DDRGK1, DDRGK domain-containing protein 1, Homo sapiens [Q96HY6] (entries 1 to 293 of 881)

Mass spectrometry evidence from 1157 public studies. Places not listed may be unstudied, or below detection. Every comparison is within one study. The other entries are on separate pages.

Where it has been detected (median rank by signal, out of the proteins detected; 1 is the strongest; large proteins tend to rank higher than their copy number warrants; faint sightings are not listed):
* jejunal enteroids; no. 490 of 6700 (1 study)
* chorionic villus; no. 160 of 680 (1 study)
* exocrine pancreas; no. 490 of 5800 (2 studies, 440 to 540)
* AMO-1 cells; no. 590 of 5300 (1 study)
* Flp-In T-REx 293 cells; no. 750 of 8300 (1 study)
* jejunal mucosa; no. 660 of 6400 (1 study)
* rectal cancer; no. 530 of 4000 (1 study)
* NUGC-4 cells; no. 420 of 2300 (1 study)
* jejunal enterocytes; no. 700 of 6200 (1 study)
* TT cells; no. 830 of 8100 (1 study)
* bone marrow plasma cells; no. 650 of 3900 (1 study)
* intestine; no. 510 of 2400 (2 studies, 420 to 600)
* CD8+ CAR-T cells; no. 850 of 6400 (1 study)
* cultured cancer cells; no. 980 of 8300 (1 study)
* SU.86.86 cells; no. 960 of 7900 (1 study)
* microglia; no. 970 of 7200 (1 study)
* BeWo b30 cells; no. 750 of 4000 (1 study)
* glioblastoma stem cells; no. 590 of 2500 (1 study)
* pancreatic islets; no. 810 of 4700 (3 studies, 420 to 2700)
* metastatic pancreatic ductal adenocarcinoma tumor; no. 1000 of 7000 (1 study)
* pancreas; no. 610 of 2600 (7 studies, 160 to 1900)
* B cells; no. 660 of 2900 (3 studies, 110 to 2100)
* hepatic stellate cells; no. 980 of 6400 (1 study)
* SCC61 cells; no. 770 of 3300 (1 study)
* CD4+ T cells; no. 1200 of 7700 (3 studies, 1000 to 1500)
* kidney tubules; no. 950 of 5000 (1 study)
* chorionic villi; no. 530 of 1500 (1 study)
* CuFi-5 cells; no. 840 of 3700 (1 study)
* HMy2.C1R cells; no. 1200 of 7700 (1 study)
* SQ20B cells; no. 820 of 3200 (1 study)
* skin organoid epidermis; no. 1200 of 7100 (1 study)
* 451Lu cells; no. 920 of 4000 (1 study)
* T47D cells; no. 1100 of 5600 (5 studies, 1100 to 3900)
* liver sinusoidal endothelial cells; no. 1200 of 6800 (1 study)
* 1411H cells; no. 680 of 2100 (1 study)
* RCC4 cells; no. 1200 of 6300 (1 study)
* lung airway cells; no. 600 of 1500 (1 study)
* bile duct; no. 1100 of 4600 (1 study)
* H1975 cells; no. 850 of 3000 (1 study)
* patient-derived tumoroids; no. 1300 of 6600 (1 study)
* thyroid gland; no. 1000 of 4000 (3 studies, 670 to 2300)
* JSQ-3 cells; no. 900 of 3300 (1 study)
* melanoma tumor; no. 830 of 2700 (1 study)
* colorectal adenoma; no. 1200 of 5200 (2 studies, 1000 to 1300)
* articular chondrocytes; no. 1400 of 7200 (1 study)
* leukemic stem/progenitor cells; no. 1400 of 7800 (1 study)
* LX-2 cells; no. 1400 of 7300 (2 studies, 840 to 1900)
* MCF7-TR cells; no. 920 of 3100 (1 study)
* prostate; no. 1100 of 4700 (2 studies, 500 to 1800)
* peripheral blood leukemia cells; no. 1200 of 5600 (3 studies, 1200 to 1500)
* HFE145 cells; no. 810 of 2400 (1 study)
* HEK293T cells (Homo sapiens with Severe acute respiratory syndrome coronavirus 2); no. 1200 of 5200 (1 study)
* intestinal organoid monolayers (Homo sapiens with microbial community); no. 1300 of 6300 (1 study)
* MDA-MB-435 cells; no. 760 of 2000 (1 study)
* prostate cancer cells; no. 1400 of 7100 (3 studies, 620 to 1900)
* retina; no. 1100 of 4100 (2 studies)
* tonsil; no. 1200 of 5000 (1 study)
* SK-MEL-2 cells; no. 1400 of 6600 (1 study)
* duodenum; no. 630 of 1300 (2 studies, 390 to 880)
* KYSE-270 cells; no. 1600 of 8300 (1 study)
* T-REx-293 cells; no. 1500 of 7100 (2 studies, 1100 to 1800)
* iris; no. 920 of 2800 (1 study)
* BT40 cells; no. 1200 of 4600 (1 study)
* synovial fibroblasts; no. 1100 of 4100 (2 studies, 900 to 1300)
* intestinal epithelial cell monolayers; no. 1300 of 5500 (1 study)
* CHP-212 cells; no. 780 of 1900 (1 study)
* MOLM-13 cells; no. 1400 of 5800 (3 studies, 1000 to 1400)
* MKN45 cells; no. 880 of 2400 (1 study)
* H1299 cells; no. 1500 of 7300 (3 studies, 1400 to 2000)
* peripheral blood AML blasts; no. 1300 of 5500 (1 study)
* hepatocytes; no. 1100 of 3500 (7 studies, 720 to 1600)
* PEO1 cells; no. 1400 of 6300 (1 study)
* prostate cancer organoids; no. 1500 of 7100 (1 study)
* RPMI-8226 cells; no. 1400 of 6200 (2 studies)
* enteroids; no. 1400 of 6300 (1 study)
* HEK293A cells; no. 1200 of 4400 (1 study)
* chronic lymphocytic leukemia cells; no. 1100 of 3800 (3 studies, 1000 to 1900)
* Huh7 cells; no. 1600 of 7200 (11 studies, middle half 1400 to 3400)
* COR-L24 cells; no. 1700 of 8500 (1 study)
* pericytes (Homo sapiens with Severe acute respiratory syndrome coronavirus 2); no. 1500 of 6500 (1 study)
* MNT-1 cells; no. 1400 of 5800 (2 studies, 820 to 2000)
* stratum corneum; no. 1100 of 3500 (1 study)
* small airway; no. 950 of 2600 (1 study)
* glomeruli; no. 1100 of 3400 (2 studies, 510 to 1700)
* LPS141 cells; no. 1500 of 6600 (1 study)
* KM12C cells; no. 1500 of 6800 (1 study)
* induced hepatocytes; no. 1400 of 5900 (1 study)
* VM-Cub-1 cells; no. 920 of 2400 (1 study)
* HBLAK cells; no. 920 of 2400 (1 study)
* KM12SM cells; no. 1500 of 6700 (1 study)
* intermediate monocytes; no. 1200 of 4100 (1 study)
* iPSC-derived endothelial cells; no. 1600 of 6700 (1 study)
* cholangiocytes; no. 1600 of 7500 (1 study)
* pancreatic neuroendocrine neoplasm; no. 1600 of 7000 (1 study)
* regulatory T cells; no. 1100 of 3100 (1 study)
* mobilized peripheral blood CD34+ cells; no. 1700 of 8300 (1 study)
* exocrine pancreas parenchyma; no. 940 of 2500 (1 study)
* AML blasts; no. 1400 of 5800 (2 studies, 1400 to 1500)
* epidermis; no. 950 of 2400 (2 studies, 720 to 1200)
* conventional CD4+ T cells; no. 1100 of 3000 (1 study)
* liver metastasis; no. 1600 of 7000 (1 study)
* CA1 region of hippocampus; no. 1400 of 5300 (1 study)
* CHME3 cells; no. 1200 of 3800 (1 study)
* pericytes (Homo sapiens with Human immunodeficiency virus 1 with Severe acute respiratory syndrome coronavirus 2); no. 1600 of 6500 (1 study)
* organotypic epidermis; no. 1600 of 6700 (1 study)
* C-28/I2 cells; no. 1200 of 3800 (1 study)
* B-ALL cells; no. 830 of 1800 (1 study)
* neural stem cells; no. 1800 of 8400 (2 studies, 1500 to 2100)
* peripheral blood mononuclear cells; no. 1500 of 5900 (5 studies, 1100 to 2100)
* primary hepatocytes; no. 1400 of 5400 (2 studies, 1200 to 1700)
* CD8+ T cells; no. 960 of 2400 (2 studies, 780 to 1100)
* RS4;11 cells; no. 1500 of 5800 (1 study)
* 22Rv1 cells; no. 1400 of 5100 (8 studies, middle half 1300 to 1900)
* HepAD38 cells; no. 1300 of 4400 (1 study)
* monocyte-derived mature dendritic cells (Homo sapiens with Human alphaherpesvirus 1); no. 1200 of 3900 (1 study)
* SCaBER cells; no. 1500 of 5400 (1 study)
* glioblastoma cells; no. 1400 of 5000 (6 studies, 1000 to 4000)
* bone marrow mesenchymal stromal cells; no. 1400 of 4800 (2 studies, 1300 to 1500)
* astrocytes (Homo sapiens with Human immunodeficiency virus 1 with Severe acute respiratory syndrome coronavirus 2); no. 1500 of 5600 (1 study)
* acute myeloid leukemia cells; no. 1300 of 4300 (1 study)
* bronchial epithelial cells (Homo sapiens with Severe acute respiratory syndrome coronavirus 2); no. 1500 of 5400 (1 study)
* colon goblet cells; no. 1700 of 6800 (1 study)
* SW1710 cells; no. 1000 of 2500 (1 study)
* MDA-MB-415 cells; no. 1300 of 4000 (1 study)
* OVCAR-8 cells; no. 1600 of 6300 (2 studies, 320 to 2900)
* THP-1 macrophages; no. 1400 of 4900 (7 studies, 1100 to 3900)
* valve interstitial cells; no. 1800 of 7600 (1 study)
* kidney organoids; no. 1300 of 3800 (2 studies, 1200 to 1300)
* NCI-H929 cells; no. 1900 of 8500 (1 study)
* heart left ventricle; no. 1500 of 5500 (3 studies, 1500 to 3400)
* LS1034 cells; no. 1800 of 7900 (1 study)
* SK-OV-3 cells; no. 1400 of 4800 (3 studies, 950 to 1800)
* SUM159PT cells; no. 1500 of 5500 (5 studies, 560 to 2400)
* differentiated neural progenitor cells; no. 1600 of 5900 (1 study)
* ovarian tumor; no. 1800 of 7300 (3 studies, 1700 to 1900)
* EBC-1 cells; no. 1500 of 5000 (2 studies, 550 to 2400)
* skeletal muscle myotubes; no. 1200 of 3400 (2 studies, 1000 to 1400)
* ERα-CALUX cells; no. 1400 of 4700 (1 study)
* urinary bladder; no. 1200 of 3100 (2 studies, 350 to 2000)
* T2 cells; no. 1400 of 4700 (1 study)
* amniotic fluid cells; no. 1100 of 2700 (1 study)
* proximal tubular epithelial cells; no. 1700 of 6400 (1 study)
* oral squamous cell carcinoma; no. 1400 of 4600 (1 study)
* JHOC-5 cells; no. 1700 of 6900 (2 studies, 840 to 2600)
* dermis; no. 1100 of 2500 (2 studies, 300 to 1800)
* A549-ACE2 cells (Homo sapiens with Severe acute respiratory syndrome coronavirus 2); no. 1600 of 5400 (2 studies, 1500 to 1600)
* T cells; no. 1300 of 4000 (7 studies, 680 to 3100)
* Ewing sarcoma xenograft tumors (Homo sapiens with Mus musculus); no. 1600 of 5600 (1 study)
* TIG-3 cells; no. 1700 of 6700 (1 study)
* hippocampus; no. 1500 of 4700 (2 studies, 1100 to 1800)
* LNCaP cells; no. 1600 of 6000 (7 studies, 1200 to 3000)
* iPSC-derived cardiomyocytes; no. 1500 of 4600 (8 studies, middle half 1300 to 1500)
* astrocytes (Homo sapiens with Severe acute respiratory syndrome coronavirus 2); no. 1600 of 5600 (1 study)
* RH36 cells; no. 1400 of 4300 (1 study)
* skin tumor; no. 1700 of 6500 (1 study)
* A431 cells; no. 1700 of 6200 (4 studies, 1200 to 2900)
* ME-1 cells; no. 1600 of 5800 (1 study)
* granulosa cells; no. 1400 of 4000 (4 studies, 930 to 1600)
* OE33 cells; no. 1500 of 4600 (2 studies, 1000 to 1900)
* mature monocyte-derived dendritic cells (Homo sapiens with human herpesvirus 2); no. 1300 of 3800 (1 study)
* PSN1 cells; no. 2000 of 8900 (1 study)
* iPSC-derived cardioids; no. 1500 of 4600 (1 study)
* NCI-H292 cells; no. 1700 of 6000 (1 study)
* T-ALL cells; no. 1500 of 4800 (2 studies, 1000 to 2000)
* Ewing sarcoma cells; no. 1900 of 7300 (1 study)
* pancreatic tumor; no. 1900 of 7600 (3 studies, 1600 to 2400)
* A549-ACE2 cells (Homo sapiens with Severe acute respiratory syndrome-related coronavirus); no. 1700 of 5700 (1 study)
* MCF7 and T47D cells; no. 1900 of 7400 (1 study)
* SCC-25 cells; no. 1300 of 3300 (1 study)
* monocyte-derived mature dendritic cells; no. 1400 of 3900 (1 study)
* Calu-3 cells; no. 1900 of 7400 (2 studies, 1800 to 2000)
* iPSC-derived midbrain dopaminergic neurons; no. 1800 of 6800 (2 studies)
* OCI-AML2 cells; no. 1600 of 5200 (2 studies, 1500 to 1700)
* olfactory mucosa; no. 1300 of 3300 (1 study)
* CD3+ T cells; no. 1200 of 3100 (1 study)
* mature monocyte-derived dendritic cells; no. 1400 of 3800 (1 study)
* SIG-M5 cells; no. 1700 of 5800 (1 study)
* Expi293F cells; no. 1300 of 3400 (1 study)
* LGG275 astrocytoma cells; no. 1600 of 5300 (1 study)
* mature monocyte-derived dendritic cells (Homo sapiens with human herpesvirus 1); no. 1400 of 3800 (1 study)
* A549-ACE2 cells; no. 1600 of 5400 (2 studies, 1600 to 1700)
* dermal fibroblasts; no. 1700 of 5700 (9 studies, middle half 1500 to 2000)
* Jurkat cells; no. 1800 of 6500 (13 studies, middle half 1500 to 2400)
* A549 cells (Homo sapiens with Human adenovirus C serotype 5); no. 1700 of 5600 (1 study)
* epidermal keratinocytes; no. 1300 of 3400 (2 studies, 1200 to 1400)
* breast tumor; no. 1400 of 3700 (8 studies, middle half 1200 to 1600)
* SEM cells; no. 2000 of 8100 (1 study)
* DLD-1 cells; no. 1500 of 4600 (7 studies, 1400 to 2200)
* PL-21 cells; no. 1700 of 5700 (1 study)
* H1944 cells; no. 1200 of 2700 (1 study)
* monocyte-derived macrophages; no. 1600 of 5000 (8 studies, middle half 1400 to 1800)
* NCI-H660 cells; no. 2200 of 9500 (1 study)
* hTERT-BJ-5ta fibroblasts; no. 1100 of 2300 (1 study)
* SK-MEL-28 cells; no. 1900 of 7000 (2 studies, 1500 to 2300)
* pericytes; no. 1900 of 6500 (1 study)
* OV231 cells; no. 1900 of 7200 (1 study)
* transplanted colon organoids; no. 1600 of 4700 (1 study)
* H4 cells; no. 1600 of 5100 (1 study)
* monocyte-derived mature dendritic cells (Homo sapiens with Human alphaherpesvirus 2); no. 1400 of 3900 (1 study)
* bronchial epithelial cells (Homo sapiens with Severe acute respiratory syndrome-related coronavirus); no. 1700 of 5400 (1 study)
* EOL-1 cells; no. 1800 of 5900 (1 study)
* monocytes; no. 1300 of 3000 (3 studies, 1100 to 1500)
* dermal lymphatic endothelial cells; no. 1600 of 4600 (1 study)
* lung tumor; no. 1600 of 4700 (5 studies, 1300 to 1700)
* SaOS-2 cells; no. 1700 of 5400 (2 studies, 1600 to 1800)
* astrocytes; no. 1600 of 4800 (2 studies, 1600 to 1700)
* hepatocyte-like cells; no. 1300 of 3300 (1 study)
* telencephalic organoids; no. 1800 of 5900 (1 study)
* GAMG cells; no. 2000 of 7000 (2 studies, 1400 to 2500)
* iPSC-derived cardiac cells; no. 1900 of 6800 (1 study)
* liver; no. 1600 of 4700 (18 studies, middle half 1300 to 2000)
* OMM2.3 cells; no. 1400 of 3300 (1 study)
* iPSC-derived astrocytes; no. 1900 of 6800 (4 studies, 1400 to 2400)
* iPSC-derived cortical neurons; no. 1700 of 5500 (2 studies, 1300 to 2100)
* Ishikawa cells; no. 1700 of 5400 (2 studies, 1400 to 2100)
* HaCaT cells; no. 1900 of 6600 (5 studies, 1200 to 3100)
* HEK293 cells; no. 1800 of 6000 (46 studies, middle half 1300 to 2300)
* macrophages; no. 1400 of 3600 (2 studies, 1200 to 1700)
* HSMM-C3 cells; no. 1500 of 4100 (1 study)
* ileum; no. 1400 of 3500 (1 study)
* paraganglioma; no. 1400 of 3500 (1 study)
* CD4+ CAR-T cells; no. 1700 of 5100 (1 study)
* myoblasts (Homo sapiens with Zika virus); no. 1400 of 3300 (1 study)
* bone marrow stromal cells; no. 1300 of 2800 (2 studies, 910 to 1600)
* brown adipocytes; no. 1300 of 3100 (1 study)
* HUVEC-CS cells; no. 1800 of 5900 (1 study)
* HGEK-16 gingival keratinocytes (Homo sapiens with Aggregatibacter aphrophilus with Aggregatibacter actinomycetemcomitans); no. 1400 of 3300 (1 study)
* SW620 cells; no. 2000 of 6800 (3 studies, 1500 to 2800)
* N/TERT-1 keratinocytes; no. 2000 of 6900 (1 study)
* SNU-387 cells; no. 1900 of 6300 (2 studies, 1300 to 2500)
* iPSC-derived myoblasts; no. 1800 of 5700 (1 study)
* SKOV3-IP1 cells; no. 1900 of 6300 (1 study)
* bladder cancer cell lines; no. 1700 of 4900 (1 study)
* hepatocyte spheroids; no. 1400 of 3200 (3 studies, 1000 to 1400)
* Tig120 fibroblasts; no. 1400 of 3500 (1 study)
* C3A cells; no. 1400 of 3400 (1 study)
* Huh7 xenograft tumor (Homo sapiens with Mus musculus); no. 1600 of 4400 (1 study)
* adrenal gland; no. 1900 of 6300 (3 studies, 540 to 2200)
* OVCAR-3 cells; no. 2300 of 8700 (2 studies, 1900 to 2600)
* HBEC3-KT cells; no. 1600 of 4600 (1 study)
* skin fibroblasts; no. 1600 of 4100 (9 studies, middle half 1400 to 2000)
* RKO cells; no. 1800 of 5600 (8 studies, middle half 1600 to 1900)
* esophagus; no. 1700 of 4600 (4 studies, 570 to 2700)
* tumor pericytes; no. 1800 of 5600 (1 study)
* RD cells; no. 2200 of 7700 (2 studies, 2000 to 2400)
* low-density neutrophils; no. 1400 of 3200 (1 study)
* U-87 MG cells; no. 1800 of 5200 (4 studies, 1100 to 2700)
* HCC1937 cells; no. 1600 of 4100 (1 study)
* OCI-AML5 cells; no. 1900 of 5900 (1 study)
* esophageal epithelium; no. 1200 of 2500 (1 study)
* RT-112 cells; no. 1300 of 2600 (1 study)
* CD34+ bone marrow cells; no. 1600 of 4100 (1 study)
* honeycomb cyst airway; no. 1500 of 3500 (1 study)
* SU-DIPGXIII cells; no. 1300 of 2600 (1 study)
* U251 cells; no. 1800 of 5400 (3 studies, 1700 to 1900)
* brain organoids (Homo sapiens with Oropouche virus); no. 1800 of 5200 (1 study)
* internal thoracic artery endothelial cells; no. 1400 of 3000 (1 study)
* UT-7 cells; no. 1900 of 5900 (1 study)
* VCaP cells; no. 2000 of 6300 (2 studies, 1800 to 2200)
* craniopharyngioma; no. 1500 of 3600 (1 study)
* breast; no. 2000 of 6600 (2 studies, 1700 to 2400)
* epithelium overlying fibroblastic foci; no. 1300 of 2500 (1 study)
* pancreatic duct-like organoids; no. 1800 of 5200 (2 studies, 1300 to 2300)
* PLB-985 cells; no. 1900 of 5900 (1 study)
* NCI-H1975 cells; no. 1900 of 5500 (2 studies, 1800 to 1900)
* pancreatic tumor epithelium; no. 1400 of 3200 (1 study)
* RC-K8 cells; no. 2200 of 7800 (1 study)
* ventricular zone; no. 1300 of 2600 (1 study)
* iPSC-derived midbrain progenitor cells; no. 2100 of 6700 (1 study)
* air-liquid interface bronchial epithelial cultures (Homo sapiens with Rhinovirus C); no. 1100 of 1900 (1 study)
* PNT1A cells; no. 1900 of 5300 (1 study)
* differentiated neurons; no. 1400 of 3200 (1 study)
* H292 cells; no. 1000 of 1700 (1 study)
* Huh7 cells (Homo sapiens with Severe acute respiratory syndrome coronavirus 2); no. 2200 of 7600 (1 study)
* cardiac fibroblasts; no. 1400 of 3200 (2 studies, 1300 to 1600)
* MDA-MB-436 cells; no. 1000 of 1600 (1 study)
* liver spheroids; no. 2000 of 5900 (1 study)
* KG-1 cells; no. 2000 of 6000 (1 study)
* H460 cells; no. 1800 of 4800 (2 studies, 570 to 3000)
* A673 cells; no. 2000 of 5900 (2 studies, 1900 to 2100)
* RPE1 cells; no. 1800 of 5100 (2 studies, 1800 to 1900)
* SK-BR-3 cells; no. 1700 of 4500 (2 studies, 1600 to 1800)
* gastric cancer cell lines; no. 2200 of 7500 (1 study)
* HFF-1 cells (Homo sapiens with Human betaherpesvirus 5); no. 1800 of 5100 (1 study)
* MCF-7 cells; no. 1900 of 5300 (24 studies, middle half 1400 to 2600)
* naive B cells; no. 1500 of 3300 (2 studies, 590 to 2400)
* trophectoderm stem cells; no. 1400 of 3000 (1 study)
* cerebral organoids; no. 2000 of 6100 (6 studies, 1600 to 5100)
* mammary xenograft tumor (Homo sapiens with Mus musculus); no. 2300 of 8100 (1 study)
* kidney; no. 1600 of 3900 (5 studies, 1100 to 2300)
* colon organoids; no. 1900 of 5400 (2 studies, 1800 to 2000)
* SK-N-BE(2) cells; no. 2100 of 6600 (2 studies, 1400 to 2900)
* MV4-11 cells; no. 2100 of 6300 (6 studies, 1500 to 3700)